Leucyl-Proline

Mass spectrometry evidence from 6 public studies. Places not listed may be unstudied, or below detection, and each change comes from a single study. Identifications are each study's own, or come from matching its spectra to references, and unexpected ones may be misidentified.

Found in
  uterine fluid (Bos taurus) — 1 study
  blood plasma (Homo sapiens) — 1 study
  Fh1fl/fl cells (Mus musculus) — 1 study
  Fh1-/- cells (Mus musculus) — 1 study
  liver (Mus musculus) — 1 study
  brain (Rattus norvegicus) — 1 study

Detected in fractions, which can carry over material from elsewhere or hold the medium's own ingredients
  cultured cells, ethyl acetate extract of culture broth (Escherichia coli) — 1 study

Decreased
  mouse Fh1-/- kidney-derived cell clones CL1 and CL19 vs mouse Fh1fl/fl kidney-derived cells | Fh1 knockout vs Fh1fl/fl, both with non-targeting siRNA | 2.3x (n=5)